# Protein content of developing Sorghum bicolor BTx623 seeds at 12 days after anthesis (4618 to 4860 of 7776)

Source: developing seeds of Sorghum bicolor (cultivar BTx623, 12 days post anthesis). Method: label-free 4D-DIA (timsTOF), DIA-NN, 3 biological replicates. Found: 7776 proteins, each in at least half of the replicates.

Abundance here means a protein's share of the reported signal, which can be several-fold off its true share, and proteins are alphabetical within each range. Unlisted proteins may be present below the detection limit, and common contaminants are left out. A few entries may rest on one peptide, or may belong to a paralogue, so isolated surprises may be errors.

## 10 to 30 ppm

| gene | name |
| --- | --- |
| 4B | Uncharacterized protein 4B |
| COQ5 | 2-methoxy-6-polyprenyl-1,4-benzoquinol methylase, mitochondrial |
| MED10 | Mediator of RNA polymerase II transcription subunit 10 |
| PR10 | Pathogenesis-related protein 10b |
| rps14 | Small ribosomal subunit protein uS14c |
| SORBI_3001G016200 | Kinetochore protein Nuf2 N-terminal domain-containing protein |
| SORBI_3001G023000 | Uncharacterized protein |
| SORBI_3001G045000 | non-specific serine/threonine protein kinase |
| SORBI_3001G047100 | OTU domain-containing protein |
| SORBI_3001G050200 | Exocyst component Exo84 C-terminal domain-containing protein |
| SORBI_3001G069500 | Obg-like ATPase 1 |
| SORBI_3001G090500 | YTH domain-containing family protein |
| SORBI_3001G100900 | Uncharacterized protein |
| SORBI_3001G104800 | Uncharacterized protein |
| SORBI_3001G107500 | Protein kinase domain-containing protein |
| SORBI_3001G118000 | 1-phosphatidylinositol 4-kinase |
| SORBI_3001G167500 | Uncharacterized protein |
| SORBI_3001G186100 | RRM domain-containing protein |
| SORBI_3001G191300 | Uncharacterized protein |
| SORBI_3001G192700 | Major facilitator superfamily (MFS) profile domain-containing protein |
| SORBI_3001G199800 | MSP domain-containing protein |
| SORBI_3001G205200 | Mediator of RNA polymerase II transcription subunit 16 |
| SORBI_3001G209300 | Secretory protein |
| SORBI_3001G213400 | HD domain-containing protein |
| SORBI_3001G244700 | non-specific serine/threonine protein kinase |
| SORBI_3001G249700 | Uncharacterized protein |
| SORBI_3001G293300 | Chloroplast chaperonin 10 |
| SORBI_3001G307900 | Complex 1 LYR protein domain-containing protein |
| SORBI_3001G319500 | glutathione transferase |
| SORBI_3001G335300 | CCAAT-binding factor domain-containing protein |
| SORBI_3001G341800 | VWFA domain-containing protein |
| SORBI_3001G342200 | Small ribosomal subunit protein uS8c |
| SORBI_3001G349800 | Phospholipase D |
| SORBI_3001G368800 | diphthine methyl ester synthase |
| SORBI_3001G376800 | RNA helicase |
| SORBI_3001G380700 | BZIP domain-containing protein |
| SORBI_3001G389400 | Cytochrome b5 heme-binding domain-containing protein |
| SORBI_3001G389800 | non-reducing end alpha-L-arabinofuranosidase |
| SORBI_3001G403600 | DUF538 family protein |
| SORBI_3001G408100 | Protein YIP |
| SORBI_3001G408800 | AB hydrolase-1 domain-containing protein |
| SORBI_3001G426200 | LIM zinc-binding domain-containing protein |
| SORBI_3001G443800 | Glutamate decarboxylase |
| SORBI_3001G447900 | F-box domain-containing protein |
| SORBI_3001G464500 | CUE domain-containing protein |
| SORBI_3001G465700 | Bifunctional dethiobiotin synthetase/7,8-diamino-pelargonic acid aminotransferase, mitochondrial |
| SORBI_3001G497900 | XS domain-containing protein |
| SORBI_3001G499000 | BTB domain-containing protein |
| SORBI_3001G500800 | 4-coumarate--CoA ligase |
| SORBI_3001G511500 | RRM domain-containing protein |
| SORBI_3001G514300 | glutathione transferase |
| SORBI_3002G010200 | C2 domain-containing protein |
| SORBI_3002G034600 | Uncharacterized protein |
| SORBI_3002G071100 | Small ribosomal subunit protein mS29 |
| SORBI_3002G078600 | Bifunctional inhibitor/plant lipid transfer protein/seed storage helical domain-containing protein |
| SORBI_3002G093500 | Peptidase M20 dimerisation domain-containing protein |
| SORBI_3002G130900 | S-acyltransferase |
| SORBI_3002G146300 | DNA/RNA-binding domain-containing protein |
| SORBI_3002G147600 | HECT-type E3 ubiquitin transferase |
| SORBI_3002G151200 | Uncharacterized protein |
| SORBI_3002G162100 | Knottin scorpion toxin-like domain-containing protein |
| SORBI_3002G165140 | Phosphatidic acid phosphatase type 2/haloperoxidase domain-containing protein |
| SORBI_3002G184900 | Thioredoxin domain-containing protein |
| SORBI_3002G196500 | H15 domain-containing protein |
| SORBI_3002G206800 | 5'-nucleotidase |
| SORBI_3002G211300 | Alanine aminotransferase 2 |
| SORBI_3002G228000 | Alpha/beta hydrolase fold-3 domain-containing protein |
| SORBI_3002G246800 | glucosamine-phosphate N-acetyltransferase |
| SORBI_3002G252000 | chitinase |
| SORBI_3002G263000 | DRBM domain-containing protein |
| SORBI_3002G263700 | Bromo domain-containing protein |
| SORBI_3002G273600 | Cytochrome P450 |
| SORBI_3002G276400 | Protein kinase domain-containing protein |
| SORBI_3002G309400 | Malic enzyme |
| SORBI_3002G314900 | Rab3GAP catalytic subunit conserved domain-containing protein |
| SORBI_3002G316900 | Aconitate hydratase |
| SORBI_3002G329700 | Large ribosomal subunit protein bL28m |
| SORBI_3002G338200 | MSP domain-containing protein |
| SORBI_3002G426300 | Actin-related protein 2 |
| SORBI_3003G017200 | Uncharacterized protein |
| SORBI_3003G058900 | Transcription initiation factor TFIID subunit 15b |
| SORBI_3003G061300 | pyruvate decarboxylase |
| SORBI_3003G063000 | Importin subunit alpha |
| SORBI_3003G071901 | Metallothionein-like protein |
| SORBI_3003G144500 | Uncharacterized protein |
| SORBI_3003G148800 | Dihydrolipoamide acetyltransferase component of pyruvate dehydrogenase complex |
| SORBI_3003G150800 | Protein translocase subunit SecA |
| SORBI_3003G155900 | MPN domain-containing protein |
| SORBI_3003G160900 | 40S ribosomal protein S4 |
| SORBI_3003G162900 | NAD-dependent epimerase/dehydratase domain-containing protein |
| SORBI_3003G205900 | GDSL esterase/lipase |
| SORBI_3003G223200 | RRM domain-containing protein |
| SORBI_3003G241200 | MI domain-containing protein |
| SORBI_3003G247500 | Magnesium transporter CorA-like family protein |
| SORBI_3003G252900 | AAA+ ATPase domain-containing protein |
| SORBI_3003G272300 | DEK-C domain-containing protein |
| SORBI_3003G292200 | glutamate carboxypeptidase II |
| SORBI_3003G295200 | Protein kinase domain-containing protein |
| SORBI_3003G296000 | alpha,alpha-trehalose-phosphate synthase (UDP-forming) |
| SORBI_3003G310700 | Mal d 1-associated protein |
| SORBI_3003G322200 | Pentacotripeptide-repeat region of PRORP domain-containing protein |
| SORBI_3003G324100 | Uncharacterized protein |
| SORBI_3003G327800 | Uncharacterized protein |
| SORBI_3003G340600 | VHS domain-containing protein |
| SORBI_3003G345000 | non-specific serine/threonine protein kinase |
| SORBI_3003G345500 | Ureidoglycolate hydrolase |
| SORBI_3003G360300 | Exostosin GT47 domain-containing protein |
| SORBI_3003G382000 | Prokaryotic-type class I peptide chain release factors domain-containing protein |
| SORBI_3003G386600 | Calreticulin |
| SORBI_3003G402800 | Protein root UVB sensitive 1, chloroplastic |
| SORBI_3003G416600 | Uncharacterized protein |
| SORBI_3003G419300 | Peptidase A1 domain-containing protein |
| SORBI_3003G419400 | Peptidase A1 domain-containing protein |
| SORBI_3003G440400 | ABC transporter domain-containing protein |
| SORBI_3003G443400 | Glycerol-3-phosphate dehydrogenase [NAD(+)] |
| SORBI_3004G015300 | AUGMIN subunit 4 |
| SORBI_3004G016000 | PABS domain-containing protein |
| SORBI_3004G047500 | Uncharacterized protein |
| SORBI_3004G088200 | TFIIS central domain-containing protein |
| SORBI_3004G104400 | FAD-binding PCMH-type domain-containing protein |
| SORBI_3004G111000 | Transcription factor GTE4 |
| SORBI_3004G122000 | COV1-like protein |
| SORBI_3004G181700 | Calmodulin-binding protein |
| SORBI_3004G186300 | protein-serine/threonine phosphatase |
| SORBI_3004G193300 | GPI ethanolamine phosphate transferase 1 |
| SORBI_3004G210500 | Outer envelope pore protein 37, chloroplastic |
| SORBI_3004G230900 | RRM domain-containing protein |
| SORBI_3004G234900 | Membrane-anchored ubiquitin-fold protein |
| SORBI_3004G254600 | tRNA (guanine(9)-N(1))-methyltransferase |
| SORBI_3004G260800 | Uncharacterized protein |
| SORBI_3004G271900 | RING-Gid-type domain-containing protein |
| SORBI_3004G291400 | YbaK/aminoacyl-tRNA synthetase-associated domain-containing protein |
| SORBI_3004G294600 | DUF1618 domain-containing protein |
| SORBI_3004G330700 | poly(A)-specific ribonuclease |
| SORBI_3004G334000 | monogalactosyldiacylglycerol synthase |
| SORBI_3004G334300 | N-alpha-acetyltransferase 35, NatC auxiliary subunit |
| SORBI_3004G339900 | Uncharacterized protein |
| SORBI_3004G351100 | PA domain-containing protein |
| SORBI_3005G001100 | Protein kinase domain-containing protein |
| SORBI_3005G030400 | Uncharacterized protein |
| SORBI_3005G035500 | MBD domain-containing protein |
| SORBI_3005G055300 | Tropinone reductase |
| SORBI_3005G064700 | DUF3615 domain-containing protein |
| SORBI_3005G124600 | Uncharacterized protein |
| SORBI_3005G143300 | DEK-C domain-containing protein |
| SORBI_3005G160400 | RING-type E3 ubiquitin transferase |
| SORBI_3006G006200 | Uncharacterized protein |
| SORBI_3006G021000 | Flavin-containing monooxygenase |
| SORBI_3006G021700 | Vacuolar protein sorting-associated protein 54 C-terminal domain-containing protein |
| SORBI_3006G029100 | Actin-related protein 9 |
| SORBI_3006G049600 | Methyltransferase type 11 domain-containing protein |
| SORBI_3006G050000 | Rab-GAP TBC domain-containing protein |
| SORBI_3006G064400 | Desiccation-related protein PCC13-62 |
| SORBI_3006G066400 | Cytochrome P450 |
| SORBI_3006G075000 | Late embryogenesis abundant protein LEA-2 subgroup domain-containing protein |
| SORBI_3006G083100 | Phosphoribosylglycinamide formyltransferase, chloroplastic |
| SORBI_3006G088200 | UPF3 domain-containing protein |
| SORBI_3006G097500 | Zeaxanthin epoxidase, chloroplastic |
| SORBI_3006G101700 | USP domain-containing protein |
| SORBI_3006G102100 | Matrin-type domain-containing protein |
| SORBI_3006G122200 | Glycoside hydrolase family 5 domain-containing protein |
| SORBI_3006G129700 | Protoporphyrinogen oxidase |
| SORBI_3006G133700 | BZIP domain-containing protein |
| SORBI_3006G157700 | Fibronectin type III-like domain-containing protein |
| SORBI_3006G163600 | Myb-like domain-containing protein |
| SORBI_3006G164000 | Uncharacterized protein |
| SORBI_3006G180600 | Uncharacterized protein |
| SORBI_3006G186000 | Cytochrome P450 704C1 |
| SORBI_3006G208400 | Nuclear pore complex protein NUP88 |
| SORBI_3006G225600 | protein-serine/threonine phosphatase |
| SORBI_3006G236300 | pectinesterase |
| SORBI_3006G236700 | MDR-like ABC transporter |
| SORBI_3006G236800 | Protein ATEB1 homolog 2 |
| SORBI_3006G265900 | Thioredoxin domain-containing protein |
| SORBI_3006G274300 | Late embryogenesis abundant protein LEA-2 subgroup domain-containing protein |
| SORBI_3006G281000 | Methyltransferase |
| SORBI_3007G024700 | Serine/threonine protein phosphatase 2A regulatory subunit |
| SORBI_3007G032400 | Uncharacterized protein |
| SORBI_3007G064400 | Hexosyltransferase |
| SORBI_3007G070700 | F-box domain-containing protein |
| SORBI_3007G071200 | K Homology domain-containing protein |
| SORBI_3007G089800 | SET domain-containing protein |
| SORBI_3007G090400 | DUF2470 domain-containing protein |
| SORBI_3007G097700 | GTD-binding domain-containing protein |
| SORBI_3007G114000 | Histone deacetylase |
| SORBI_3007G124100 | AP2/ERF domain-containing protein |
| SORBI_3007G127900 | FLZ-type domain-containing protein |
| SORBI_3007G141100 | Uncharacterized protein |
| SORBI_3007G158300 | Phosphoglycerate mutase-like protein 4 |
| SORBI_3007G169200 | EF-hand domain-containing protein |
| SORBI_3007G173700 | EIPR1-like beta-propeller domain-containing protein |
| SORBI_3007G191600 | Ribosomal RNA-processing protein 43 |
| SORBI_3007G200500 | Calcium-transporting ATPase |
| SORBI_3007G220300 | Elongator complex protein 2 |
| SORBI_3007G225400 | Uncharacterized protein |
| SORBI_3008G004300 | Bacterial surface antigen (D15) domain-containing protein |
| SORBI_3008G014500 | RRM domain-containing protein |
| SORBI_3008G022200 | C3H1-type domain-containing protein |
| SORBI_3008G039600 | signal-recognition-particle GTPase |
| SORBI_3008G074300 | glutathione transferase |
| SORBI_3008G079400 | glutathione transferase |
| SORBI_3008G162300 | Uncharacterized protein |
| SORBI_3008G189200 | soluble epoxide hydrolase |
| SORBI_3008G189500 | Purple acid phosphatase |
| SORBI_3009G005400 | ABC transporter domain-containing protein |
| SORBI_3009G014600 | Phospholipase A1 |
| SORBI_3009G044900 | EF-hand domain-containing protein |
| SORBI_3009G049400 | Kinesin-like protein |
| SORBI_3009G088600 | Profilin |
| SORBI_3009G151000 | Subtilisin-like protease |
| SORBI_3009G157900 | Maternal effect embryo arrest 59 |
| SORBI_3009G158100 | Mitochondrial proton/calcium exchanger protein |
| SORBI_3009G165800 | G10 protein |
| SORBI_3009G184200 | Structural maintenance of chromosomes protein |
| SORBI_3009G186700 | TraB domain-containing protein |
| SORBI_3009G190600 | Uncharacterized protein |
| SORBI_3009G191600 | CRC domain-containing protein |
| SORBI_3009G193400 | non-specific serine/threonine protein kinase |
| SORBI_3009G201900 | peptidyl-tRNA hydrolase |
| SORBI_3009G209200 | serine O-acetyltransferase |
| SORBI_3009G216300 | Polygalacturonase |
| SORBI_3009G237700 | glucose-6-phosphate 1-epimerase |
| SORBI_3009G243800 | Major facilitator superfamily (MFS) profile domain-containing protein |
| SORBI_3009G258400 | Uncharacterized protein |
| SORBI_3010G003900 | Protein arginine N-methyltransferase 7 |
| SORBI_3010G004400 | Putative septum site-determining protein MinD |
| SORBI_3010G023500 | VWFA domain-containing protein |
| SORBI_3010G030700 | NAD(+) diphosphatase |
| SORBI_3010G060701 | Heparanase-like protein 3 |
| SORBI_3010G083100 | Alpha/beta hydrolase fold-3 domain-containing protein |
| SORBI_3010G096000 | Protease Do-like PDZ domain-containing protein |
| SORBI_3010G125100 | Large ribosomal subunit protein mL46 |
| SORBI_3010G145800 | K Homology domain-containing protein |
| SORBI_3010G177400 | Dehydrogenase/reductase SDR family member 12 |
| SORBI_3010G209400 | TFIID subunit TAF5 NTD2 domain-containing protein |
| SORBI_3010G226000 | Uncharacterized protein |
| SORBI_3010G228500 | Geranylgeranyl transferase type-2 subunit alpha |
| SORBI_3010G232900 | CID domain-containing protein |
| SORBI_3010G236200 | Structural maintenance of chromosomes protein 5 |
| SORBI_3010G238800 | Glycosyltransferases |
| SORBI_3010G249100 | C2H2-type domain-containing protein |
| SORBI_3010G277000 | Ribosomal RNA-processing protein 42 |
| SORBI_3K004100 | Uncharacterized protein |